Caenorhabditis elegans CELE_Y58A7A.5 (Uncharacterized protein)

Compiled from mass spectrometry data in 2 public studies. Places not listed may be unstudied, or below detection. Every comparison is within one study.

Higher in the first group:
• UV-B (60 mJ/cm2, 6 h) vs mock treatment — whole L1 larvae of Caenorhabditis elegans (wild type N2) — 55x (n=5)
• UV-B (60 mJ/cm2, 6 h) vs mock treatment — whole L1 larvae of Caenorhabditis elegans lin-52(n771) mutants — 47x (n=5)
• cisplatin (300 ug/ml, 6 h) vs untreated — 1-day-old adult Caenorhabditis elegans wild-type worms — 8.1x (n=4)
• cisplatin (300 ug/ml, 6 h) vs untreated, in sek-1 mutants — 1-day-old adult Caenorhabditis elegans sek-1 mutant worms — 23x (n=4)